Caenorhabditis elegans aat-4, Amino Acid Transporter [Q7YXH5]

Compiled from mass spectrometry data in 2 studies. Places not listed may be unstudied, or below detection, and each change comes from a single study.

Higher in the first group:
tif-1A RNAi vs control RNAi at adult day 12 [whole adult Caenorhabditis elegans worms fed E. coli HT115]: 1.9x (n=5)

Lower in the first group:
UV-B (60 mJ/cm2, 6 h) vs mock treatment [whole L1 larvae of Caenorhabditis elegans lin-52(n771) mutants]: 1.6x (n=5)
adult day 12 vs adult day 2, both control RNAi [whole adult Caenorhabditis elegans worms fed E. coli HT115]: 4x (n=5)